## PAGE2B (Putative G antigen family E member 3), Homo sapiens

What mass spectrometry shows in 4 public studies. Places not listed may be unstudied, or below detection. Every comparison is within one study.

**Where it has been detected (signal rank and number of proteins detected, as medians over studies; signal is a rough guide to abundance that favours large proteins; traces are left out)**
- SUM159PT cells  rank 3100 of 7200 (1 study)
- TT cells  rank 4400 of 8100 (1 study)

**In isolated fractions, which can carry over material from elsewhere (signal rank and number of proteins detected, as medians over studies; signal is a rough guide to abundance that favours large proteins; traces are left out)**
- UL3 cells, acid-soluble proteins  rank 26 of 340 (1 study)

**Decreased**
- LIN28A overexpression vs empty vector [human K562 cells stably transduced with a lentiviral vector]: 1.8× (n=3)